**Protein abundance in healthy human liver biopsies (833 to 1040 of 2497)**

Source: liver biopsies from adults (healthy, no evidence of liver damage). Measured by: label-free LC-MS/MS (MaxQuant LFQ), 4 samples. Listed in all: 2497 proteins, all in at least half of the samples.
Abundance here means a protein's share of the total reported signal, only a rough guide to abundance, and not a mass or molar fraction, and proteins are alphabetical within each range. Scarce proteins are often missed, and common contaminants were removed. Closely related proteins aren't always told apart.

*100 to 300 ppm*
Gene name	Accession	Name
A1BG	P04217	Alpha-1B-glycoprotein
A4UCU2	A4UCU2	Beta-4 tubulin
AARS1	P49588	Alanine--tRNA ligase, cytoplasmic
AASS	Q9UDR5	Alpha-aminoadipic semialdehyde synthase, mitochondrial
ACAD11	Q709F0	Acyl-CoA dehydrogenase family member 11
AGXT2	Q9BYV1	Alanine--glyoxylate aminotransferase 2, mitochondrial
AHSG	P02765	Alpha-2-HS-glycoprotein
AIMP1	Q12904	Aminoacyl tRNA synthase complex-interacting multifunctional protein 1
AIMP2	Q13155	Aminoacyl tRNA synthase complex-interacting multifunctional protein 2
AKR7A2	O43488	Aflatoxin B1 aldehyde reductase member 2
ANPEP	P15144	Aminopeptidase N
ANXA11	Q6ICS0	Annexin
AP1B1	Q10567	AP-1 complex subunit beta-1
AP5Z1	O43299	AP-5 complex subunit zeta-1
APOD	P05090	Apolipoprotein D
ARCN1	P48444	Coatomer subunit delta
ARF4	P18085	ADP-ribosylation factor 4
ARPC4	P59998	Actin-related protein 2/3 complex subunit 4
ARRB1	P49407	Beta-arrestin-1
ASAH1	Q13510	Acid ceramidase
ASGR2	P07307	Asialoglycoprotein receptor 2
ATP5F1D	P30049	ATP synthase F(1) complex subunit delta, mitochondrial
ATP6V1A	P38606	V-type proton ATPase catalytic subunit A
B4DLN1	B4DLN1	Mitochondrial dicarboxylate carrier
B7Z7M8	B7Z7M8	Hydroxymethylglutaryl-CoA synthase
BAAT	Q14032	Bile acid-CoA:amino acid N-acyltransferase
BBOX1	O75936	Gamma-butyrobetaine dioxygenase
BCKDK	O14874	Branched-chain alpha-ketoacid dehydrogenase kinase
CAMK2D	Q13557	Calcium/calmodulin-dependent protein kinase type II subunit delta
CAST	P20810	Calpastatin
CCS	O14618	Copper chaperone for superoxide dismutase
CERS2	Q96G23	Ceramide synthase 2
CHCHD3	Q9NX63	MICOS complex subunit MIC19
COL14A1	Q05707	Collagen alpha-1(XIV) chain
COL6A2	P12110	Collagen alpha-2(VI) chain
COPE	O14579	Coatomer subunit epsilon
COPG1	Q9Y678	Coatomer subunit gamma-1
COX5A	P20674	Cytochrome c oxidase subunit 5A, mitochondrial
CPOX	P36551	Oxygen-dependent coproporphyrinogen-III oxidase, mitochondrial
CTSH	P09668	Pro-cathepsin H
CUTA	O60888	Protein CutA
CYB5R1	Q9UHQ9	NADH-cytochrome b5 reductase 1
CYC1	P08574	Cytochrome c1, heme protein, mitochondrial
CYP27A1	Q02318	Sterol 26-hydroxylase, mitochondrial
CZIB	Q9NWV4	CXXC motif containing zinc binding protein
DAD1	P61803	Dolichyl-diphosphooligosaccharide--protein glycosyltransferase subunit DAD1
DBNL	Q9UJU6	Drebrin-like protein
DDI2	Q5TDH0	Protein DDI1 homolog 2
DHX9	Q08211	ATP-dependent RNA helicase A
DNAJA1	P31689	DnaJ homolog subfamily A member 1
DPP3	Q9NY33	Dipeptidyl peptidase 3
DYNLL1	P63167	Dynein light chain 1, cytoplasmic
EDF1	O60869	Endothelial differentiation-related factor 1
EHD1	Q9H4M9	EH domain-containing protein 1
EHD2	Q9NZN4	EH domain-containing protein 2
EIF4A2	Q14240	Eukaryotic initiation factor 4A-II
EIF4B	P23588	Eukaryotic translation initiation factor 4B
EIF4H	Q15056	Eukaryotic translation initiation factor 4H
EIF6	P56537	Eukaryotic translation initiation factor 6
EML4	Q9HC35	Echinoderm microtubule-associated protein-like 4
ERLIN2	O94905	Erlin-2
ERO1A	Q96HE7	ERO1-like protein alpha
EZR	P15311	Ezrin
F2	P00734	Prothrombin
F9	P00740	Coagulation factor IX
FBLN1	P23142	Fibulin-1
FECH	P22830	Ferrochelatase, mitochondrial
FIS1	Q9Y3D6	Mitochondrial fission 1 protein
FKBP3	Q00688	Peptidyl-prolyl cis-trans isomerase FKBP3
FKBP4	Q02790	Peptidyl-prolyl cis-trans isomerase FKBP4
FN1	P02751	Fibronectin
FTL	P02792	Ferritin light chain
FUCA1	P04066	Tissue alpha-L-fucosidase
FUOM	A2VDF0	Fucose mutarotase
GALT	P07902	Galactose-1-phosphate uridylyltransferase
GART	P22102	Trifunctional purine biosynthetic protein adenosine-3
GGT5	P36269	Glutathione hydrolase 5 proenzyme
GLRX	P35754	Glutaredoxin-1
GLRX5	Q86SX6	Glutaredoxin-related protein 5, mitochondrial
GLS2	Q9UI32	Glutaminase liver isoform, mitochondrial
GMPPA	Q96IJ6	Mannose-1-phosphate guanylyltransferase regulatory subunit alpha
GNAI3	P08754	Guanine nucleotide-binding protein G(i) subunit alpha-3
GSN	P06396	Gelsolin
GSS	P48637	Glutathione synthetase
GSTT2B/GSTT2	P0CG30	Glutathione S-transferase theta-2B
HACD3	Q9P035	Very-long-chain (3R)-3-hydroxyacyl-CoA dehydratase 3
HARS1	P12081	Histidine--tRNA ligase, cytoplasmic
HDHD3	A0A024R837	
HEL-213	V9HW34	Epididymis luminal protein 213
HNRNPF	P52597	Heterogeneous nuclear ribonucleoprotein F
HNRNPR	O43390	Heterogeneous nuclear ribonucleoprotein R
HNRPA3	B4DDB6	Heterogeneous nuclear ribonucleoprotein A3
HPGD	P15428	15-hydroxyprostaglandin dehydrogenase [NAD(+)]
HPX	P02790	Hemopexin
HSD17B2	P37059	17-beta-hydroxysteroid dehydrogenase type 2
HSP90AB4P	Q58FF6	Putative heat shock protein HSP 90-beta 4
HSPA4	P34932	Heat shock 70 kDa protein 4
HSPB1	P04792	Heat shock protein beta-1
IDH3A	P50213	Isocitrate dehydrogenase [NAD] subunit alpha, mitochondrial
IDI1	Q13907	Isopentenyl-diphosphate Delta-isomerase 1
ILVBL	A1L0T0	2-hydroxyacyl-CoA lyase 2
IMPDH2	P12268	Inosine-5'-monophosphate dehydrogenase 2
ITGA1	P56199	Integrin alpha-1
ITGB1	P05556	Integrin beta-1
ITIH2	P19823	Inter-alpha-trypsin inhibitor heavy chain H2
ITIH4	Q14624	Inter-alpha-trypsin inhibitor heavy chain H4
KPNA6/KPNA5	O60684	Importin subunit alpha-7
KTN1	Q86UP2	Kinectin
L2HGDH	Q9H9P8	L-2-hydroxyglutarate dehydrogenase, mitochondrial
LACTB	P83111	Serine beta-lactamase-like protein LACTB, mitochondrial
LACTB2	Q53H82	Endoribonuclease LACTB2
LAMTOR5	O43504	Ragulator complex protein LAMTOR5
LETM1	O95202	Mitochondrial proton/calcium exchanger protein
LGALS3BP	Q08380	Galectin-3-binding protein
LRPPRC	P42704	Leucine-rich PPR motif-containing protein, mitochondrial
LSM8	O95777	U6 snRNA-associated Sm-like protein LSm8
LTN1	O94822	E3 ubiquitin-protein ligase listerin
LYPLA1	A0A087X1K9	Acyl-protein thioesterase 1
MACROD1	Q9BQ69	ADP-ribose glycohydrolase MACROD1
MIX23	Q4VC31	Protein MIX23
MLYCD	O95822	Malonyl-CoA decarboxylase, mitochondrial
MVD	P53602	Diphosphomevalonate decarboxylase
MYH14	Q7Z406	Myosin-14
NAGK	Q9UJ70	N-acetyl-D-glucosamine kinase
NAP1L1	P55209	Nucleosome assembly protein 1-like 1
NARS1	O43776	Asparagine--tRNA ligase, cytoplasmic
NAXE	Q8NCW5	NAD(P)H-hydrate epimerase
NDUFA5	Q16718	NADH dehydrogenase [ubiquinone] 1 alpha subcomplex subunit 5
NDUFB10	O96000	NADH dehydrogenase [ubiquinone] 1 beta subcomplex subunit 10
NDUFB11	Q9NX14	NADH dehydrogenase [ubiquinone] 1 beta subcomplex subunit 11, mitochondrial
NDUFS1	P28331	NADH-ubiquinone oxidoreductase 75 kDa subunit, mitochondrial
NHERF2	Q15599	Na(+)/H(+) exchange regulatory cofactor NHE-RF2
NSFL1C	Q9UNZ2	NSFL1 cofactor p47
NT5C2	P49902	Cytosolic purine 5'-nucleotidase
OCIAD1	Q9NX40	OCIA domain-containing protein 1
OLA1	Q9NTK5	Obg-like ATPase 1
PARP1	P09874	Poly [ADP-ribose] polymerase 1
PCBP2	F8VZX2	Poly(rC) binding protein 2
PCK1	P35558	Phosphoenolpyruvate carboxykinase, cytosolic [GTP]
PDCD5	O14737	Programmed cell death protein 5
PDHB	P11177	Pyruvate dehydrogenase E1 component subunit beta, mitochondrial
PDXK	O00764	Pyridoxal kinase
PEX19	P40855	Peroxisomal biogenesis factor 19
PHYHD1	Q5SRE7	Phytanoyl-CoA dioxygenase domain-containing protein 1
PITPNB	P48739	Phosphatidylinositol transfer protein beta isoform
PMPCB	O75439	Mitochondrial-processing peptidase subunit beta
PPP2CB	P62714	Serine/threonine-protein phosphatase 2A catalytic subunit beta isoform
PRKAA1	Q13131	5'-AMP-activated protein kinase catalytic subunit alpha-1
PRKACA	P17612	cAMP-dependent protein kinase catalytic subunit alpha
PRPSAP1	Q14558	Phosphoribosyl pyrophosphate synthase-associated protein 1
PSMB5	P28074	Proteasome subunit beta type-5
PSMC1	P62191	26S proteasome regulatory subunit 4
PSMC3	P17980	26S proteasome regulatory subunit 6A
PSMC4	P43686	26S proteasome regulatory subunit 6B
PSMC5	P62195	26S proteasome regulatory subunit 8
PSMD1	Q99460	26S proteasome non-ATPase regulatory subunit 1
PSMD4	P55036	26S proteasome non-ATPase regulatory subunit 4
PSMD7	P51665	26S proteasome non-ATPase regulatory subunit 7
RAB2A	P61019	Ras-related protein Rab-2A
RANBP1	P43487	Ran-specific GTPase-activating protein
RAP1A	P62834	Ras-related protein Rap-1A
RPL10A	P62906	Large ribosomal subunit protein uL1
RPL23	P62829	Large ribosomal subunit protein uL14
RPL27A	P46776	Large ribosomal subunit protein uL15
RPL30	P62888	Large ribosomal subunit protein eL30
RPL35A	P18077	Large ribosomal subunit protein eL33
RPLP1	P05386	Large ribosomal subunit protein P1
RPS15	P62841	Small ribosomal subunit protein uS19
RPS24	P62847	Small ribosomal subunit protein eS24
RPS26/RPS26P11	P62854	Small ribosomal subunit protein eS26
RPS9	P46781	Small ribosomal subunit protein uS4
RTCB	Q9Y3I0	RNA-splicing ligase RtcB homolog
SAR1A	Q9NR31	Small COPII coat GTPase SAR1A
SEC23A	Q15436	Protein transport protein Sec23A
SEPT9	A0A024R8V0	
SERPING1	P05155	Plasma protease C1 inhibitor
SERPINH1	P50454	Serpin H1
SFXN2	Q96NB2	Sideroflexin-2
SLC16A1	P53985	Monocarboxylate transporter 1
SLCO1B3	Q9NPD5	Solute carrier organic anion transporter family member 1B3
SNCA	P37840	Alpha-synuclein
SPCS3	P61009	Signal peptidase complex subunit 3
SRRM1	Q8IYB3	Serine/arginine repetitive matrix protein 1
SSB	P05455	Lupus La protein
SSR4	P51571	Translocon-associated protein subunit delta
STAT3	P40763	Signal transducer and activator of transcription 3
STEAP3	Q658P3	Metalloreductase STEAP3
STIP1	P31948	Stress-induced-phosphoprotein 1
STT3B	Q8TCJ2	Dolichyl-diphosphooligosaccharide--protein glycosyltransferase subunit STT3B
SUCLA2	Q7Z503	Succinyl-CoA ligase subunit beta
TGFBI	Q15582	Transforming growth factor-beta-induced protein ig-h3
TMED2	Q15363	Transmembrane emp24 domain-containing protein 2
TMED7	Q9Y3B3	Transmembrane emp24 domain-containing protein 7
TMOD3	Q9NYL9	Tropomodulin-3
TUBA1C	Q9BQE3	Tubulin alpha-1C chain
UAP1	Q16222	UDP-N-acetylhexosamine pyrophosphorylase
UBQLN2	Q9UHD9	Ubiquilin-2
UFL1	O94874	E3 UFM1-protein ligase 1
UGGT1	Q9NYU2	UDP-glucose:glycoprotein glucosyltransferase 1
UGT2B10	P36537	UDP-glucuronosyltransferase 2B10
UMPS	P11172	Uridine 5'-monophosphate synthase
UQCRB	P14927	Cytochrome b-c1 complex subunit 7
USP5	P45974	Ubiquitin carboxyl-terminal hydrolase 5
VAMP3	Q15836	Vesicle-associated membrane protein 3
VAPB	O95292	Vesicle-associated membrane protein-associated protein B/C
VTN	P04004	Vitronectin
XPO1	O14980	Exportin-1
ZFP91	Q96JP5	E3 ubiquitin-protein ligase ZFP91